Homo sapiens Biogenesis of lysosome-related organelles complex 1 subunit 6 (BLOC1S6)

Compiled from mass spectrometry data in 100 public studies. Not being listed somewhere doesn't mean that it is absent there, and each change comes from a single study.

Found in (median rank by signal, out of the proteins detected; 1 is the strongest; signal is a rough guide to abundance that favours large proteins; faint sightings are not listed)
* cultured adipocytes [no. 1100 of 6000 (1 study)]
* OV81.2 cells [no. 1400 of 7200 (1 study)]
* AMO-1 cells [no. 1500 of 5300 (1 study)]
* OV231 cells [no. 2400 of 7200 (1 study)]
* microglia [no. 2600 of 7200 (1 study)]
* HEK293T cells (Homo sapiens with Severe acute respiratory syndrome coronavirus 2) [no. 2400 of 5200 (1 study)]
* Tig120 fibroblasts [no. 1900 of 3500 (1 study)]
* PEO1 cells [no. 2600 of 6300 (1 study)]
* imBMEP-A cells [no. 2000 of 3500 (1 study)]
* hematopoietic stem cells [no. 2100 of 3500 (1 study)]
* synovial fibroblasts [no. 2800 of 6000 (1 study)]
* bone marrow mesenchymal stromal cells [no. 2800 of 5800 (1 study)]
* colorectal cancer organoids [no. 3000 of 6400 (1 study)]
* jejunal enteroids [no. 3100 of 6700 (1 study)]
* Ramos cells [no. 3200 of 6700 (2 studies, 2800 to 3600)]
* jejunal mucosa [no. 3200 of 6400 (1 study)]
* LNCaP cells [no. 3800 of 8800 (1 study)]
* iPSC-derived macrophages [no. 4100 of 9100 (1 study)]
* HEK293T cells [no. 3800 of 7600 (6 studies, 1900 to 5100)]
* PANC-1 cells [no. 3900 of 7800 (1 study)]
* umbilical vein endothelial cells [no. 3400 of 5900 (2 studies, 3300 to 3500)]
* OVCAR-3 cells [no. 4100 of 8700 (2 studies, 2200 to 6000)]
* jejunal enterocytes [no. 3500 of 6200 (1 study)]
* MM.1S cells [no. 3500 of 6200 (2 studies, 2300 to 4700)]
* induced pluripotent stem cells [no. 4100 of 7900 (1 study)]
* PC-3 cells [no. 4500 of 9000 (1 study)]
* intestinal epithelial cell monolayers [no. 3500 of 5500 (1 study)]
* K562 cells [no. 4000 of 7100 (5 studies, 3400 to 4700)]
* OVCAR-8 cells [no. 3700 of 6000 (1 study)]
* A375 cells [no. 4400 of 7900 (2 studies, 4300 to 4400)]
* NCI-H660 cells [no. 4800 of 9500 (1 study)]
* peripheral blood leukemia cells [no. 3800 of 5800 (1 study)]
* peripheral blood AML blasts [no. 3700 of 5500 (1 study)]
* dermal fibroblasts [no. 3900 of 5900 (3 studies, 3600 to 4000)]
* articular chondrocytes [no. 4300 of 7200 (1 study)]
* A549 cells (Homo sapiens with Influenza A virus) [no. 4400 of 7300 (2 studies, 3500 to 5200)]
* dermal microvascular endothelial cells [no. 4100 of 6500 (1 study)]
* THP-1 macrophages [no. 4300 of 7100 (1 study)]
* MOLT-4 cells [no. 4100 of 6100 (1 study)]
* colon cancer cells [no. 4100 of 6100 (1 study)]
* U2OS cells [no. 4200 of 6500 (2 studies, 2900 to 5600)]
* OPM-2 cells [no. 4800 of 8100 (1 study)]
* iPSC-derived endothelial cells [no. 4400 of 6700 (1 study)]
* colon organoids [no. 4600 of 7500 (1 study)]
* prostate cancer organoids [no. 4500 of 7100 (1 study)]
* PSN1 cells [no. 5100 of 8900 (1 study)]
* foreskin fibroblasts [no. 4600 of 7200 (1 study)]
* THP-1 macrophages (Homo sapiens with Vaccinia virus) [no. 4600 of 7200 (1 study)]
* leukemic stem/progenitor cells [no. 4800 of 7800 (1 study)]
* hESC-derived organoids [no. 4600 of 7200 (1 study)]
* embryoid bodies [no. 5200 of 9000 (1 study)]
* mobilized peripheral blood CD34+ cells [no. 5100 of 8300 (1 study)]
* A549 cells [no. 4900 of 7700 (2 studies, 3500 to 6300)]
* prostate cancer cells [no. 5500 of 9600 (1 study)]
* SUM159PT cells [no. 4800 of 7200 (1 study)]
* Jurkat cells [no. 5200 of 8400 (3 studies, 3900 to 5800)]
* NCI-H2030 cells [no. 5200 of 7900 (1 study)]
* lentoid bodies [no. 5500 of 8700 (1 study)]
* T-REx-293 cells [no. 5600 of 8900 (1 study)]
* ovarian tumor [no. 5600 of 8900 (1 study)]
* endothelial colony forming cells [no. 5400 of 8300 (1 study)]
* Flp-In 293 cells [no. 5200 of 7700 (1 study)]
* pancreatic tumor [no. 5200 of 7600 (1 study)]
* SW620 cells [no. 5300 of 7900 (1 study)]
* HMC3 cells [no. 5400 of 8100 (2 studies, 5300 to 5400)]
* MCF7 cells [no. 5300 of 7900 (2 studies, 5200 to 5500)]
* A431 cells [no. 5300 of 7900 (1 study)]
* head and neck squamous cell carcinoma tumor [no. 5800 of 9200 (1 study)]
* colorectal tumor [no. 6100 of 10000 (1 study)]
* SK-MEL-147 cells [no. 5400 of 8000 (1 study)]
* embryonic stem cells [no. 5900 of 9300 (2 studies, 5500 to 6300)]
* HEK293 cells [no. 5900 of 9000 (3 studies, 3000 to 6100)]
* HT-29 cells [no. 5900 of 8600 (2 studies, 5000 to 6700)]
* lymphoma cell lines [no. 6100 of 9100 (1 study)]
* SNU-C5 cells (Homo sapiens with Escherichia coli) [no. 6100 of 9100 (1 study)]
* SW1463 cells [no. 6000 of 8600 (1 study)]

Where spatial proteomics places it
* cytosol, including cytoskeleton [HCC827 cells, NCI-H322 cells]

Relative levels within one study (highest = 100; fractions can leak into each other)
* haematopoietic and lymphoid cancer cell lines 100, thyroid cancer cells 79, large intestine cancer cell lines 72, prostate cancer cell lines 63, down to soft tissue cancer cell lines 34
* COG-LL-394h cells 100, COG-LL-355h cells 72, TALL-104 cells 64, Kasumi-10 cells 61, down to RPMI-8402 cells 30

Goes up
* human A1847 ovarian cancer cells; dBET6-resistant vs parental: 2.8-fold (n=4)
* human A1847 ovarian cancer cells; thalidomide-degrader-resistant vs parental: 3.7-fold (n=4)
* human A375 melanoma cells; gemcitabine (20 nM, 24 h) vs untreated: 1.7-fold (n=3)
* human Calu-3 cells; SARS-CoV-2 infection (24 h) vs mock: 1.4-fold (n=3)
* embryoid bodies differentiated from human HS980 embryonic stem cells vs human HS980 embryonic stem cells; embryoid body differentiation vs undifferentiated stem cells: 1.4-fold (n=3)
* human HEK293T cells; chronic heat stress 39 °C for 1 day vs 37 °C, Hsp90β knockout: 1.9-fold (n=3)
* human HEK293T cells; chronic heat stress 39 °C for 4 days vs 37 °C, Hsp90β knockout: 2.4-fold (n=3)
* proliferative early-passage human IMR90 lung fibroblasts; Inflachromene (5 days) vs untreated: quantified only in Inflachromene (n=3)
* H9 human embryonic stem cells differentiating into induced neurons by NGN2 induction; day 8 vs day 0 of neuronal differentiation: 1.4-fold (n=2)
* H9 human embryonic stem cells differentiating into induced neurons by NGN2 induction; day 10 vs day 0 of neuronal differentiation: 1.4-fold (n=2)
* H9 human embryonic stem cells differentiating into induced neurons by NGN2 induction; day 12 vs day 0 of neuronal differentiation: 1.3-fold (n=2)
* human induced pluripotent stem cells differentiated into keratinocytes in culture; day 17 of differentiation vs day 0: 1.7-fold (n=5)
* human Ff-I01 iPSCs differentiated into hepatocyte-like cells in 2D culture; day 21 of differentiation vs day 0 iPSCs: 1.9-fold (n=3)
* iPSC-derived kidney organoids at day 25 of differentiation; hypoxia (1% O2, 48 h) then 5-day normoxic recovery vs normoxia at day 25: 1.9-fold (n=4)
* human LNCaP prostate cancer cells vs human RWPE-1 benign prostate epithelial cells; LNCaP prostate cancer cells vs benign RWPE-1 cells, both in MEM: 1.8-fold (n=3)
* human MCF7 breast cancer cells; long-term estrogen deprivation vs parental regular medium: 1.5-fold (n=3)
* human PC3 prostate cancer cells vs human RWPE-1 benign prostate epithelial cells; PC3 prostate cancer cells vs benign RWPE-1 cells, both in MEM: 1.9-fold (n=3)
* human SH-SY5Y neuroblastoma cells; differentiated vs undifferentiated, wild type: 3.9-fold (n=3)
* human SH-SY5Y neuroblastoma cells; differentiation for 10 days vs undifferentiated, wild type: 1.6-fold (n=3)
* human naive pluripotent stem cells differentiated in 2D culture toward trophectoderm; 2% DMSO vs N2B27 medium without DMSO: 1.5-fold
* tissue-engineered human veins; reconditioning with whole blood vs decellularized: 2-fold (n=15)

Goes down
* human A673 Ewing sarcoma cells with doxycycline-inducible EWSR1-FLI1 shRNA; doxycycline-induced EWSR1-FLI1 knockdown vs untreated: 1.7-fold (n=3)
* primary B cells isolated from human peripheral blood and cultured; EBV infection (2 days) vs uninfected: 1.5-fold (n=3)
* primary B cells isolated from human peripheral blood and cultured; EBV infection (4 days) vs uninfected: 2.5-fold (n=3)
* primary B cells isolated from human peripheral blood and cultured; EBV infection (7 days) vs uninfected: 2.5-fold (n=3)
* primary B cells isolated from human peripheral blood and cultured; EBV infection (14 days) vs uninfected: 2.7-fold (n=3)
* primary B cells isolated from human peripheral blood and cultured; EBV infection (28 days) vs uninfected: 2.7-fold (n=3)
* human CHLA-25 Ewing sarcoma cells with doxycycline-inducible EWSR1-ERG shRNA; doxycycline-induced EWSR1-ERG knockdown vs untreated: 1.6-fold (n=3)
* human EW-7 Ewing sarcoma cells with doxycycline-inducible EWSR1-FLI1 shRNA; doxycycline-induced EWSR1-FLI1 knockdown vs untreated: 1.9-fold (n=3)
* human HMC3 microglial cells; narciclasine (24 h) vs DMSO: 2.5-fold (n=3)
* human iPSC-derived cardiomyocytes; day 60 vs day 5 of maturation, wild type: 3.2-fold (n=3)
* human KOLF2.1J iPSCs differentiated into neurons in culture; day 3 of neuronal differentiation vs undifferentiated iPSCs: 2.4-fold (n=5)
* human KOLF2.1J iPSCs differentiated into neurons in culture; day 7 of neuronal differentiation vs undifferentiated iPSCs: 2-fold (n=5)
* human KOLF2.1J iPSCs differentiated into neurons in culture; day 10 of neuronal differentiation vs undifferentiated iPSCs: 2.8-fold (n=5)
* human KOLF2.1J iPSCs differentiated into neurons in culture; day 14 of neuronal differentiation vs undifferentiated iPSCs: 3.6-fold (n=5)
* human KOLF2.1J iPSCs differentiated into neurons in culture; day 28 of neuronal differentiation vs undifferentiated iPSCs: 3.1-fold (n=5)
* human LNCaP cells; compound T (48 h) vs DMSO: 1.9-fold (n=3)
* human MCF7 breast cancer cells; tamoxifen-resistant (TAMR) vs parental, both serum-starved and unstimulated: 1.7-fold (n=3)
* human MHH-ES-1 Ewing sarcoma cells with doxycycline-inducible EWSR1-FLI1 shRNA; doxycycline-induced EWSR1-FLI1 knockdown vs untreated: 2.2-fold (n=3)

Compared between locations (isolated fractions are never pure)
* Homo sapiens CD4+ T cells; nucleus vs cytosol, resting cells: 2.7-fold lower (n=3)
* Homo sapiens CD4+ T cells; membrane/organelle fraction vs cytosol, resting cells: 1.8-fold lower (n=3)
* laser-microdissected epithelial cells from human fallopian tube lesions and high-grade serous carcinoma; FOXJ1-positive vs FOXJ1-negative epithelium: 1.5-fold lower (n=25)
* Homo sapiens; foreskin fibroblasts vs H9 embryonic stem cells: 1.4-fold higher (n=3)
* Homo sapiens; hiPS cells vs HEK293 cells, both carrying inducible KRAB-dCas9: quantified only in HEK293 (n=3)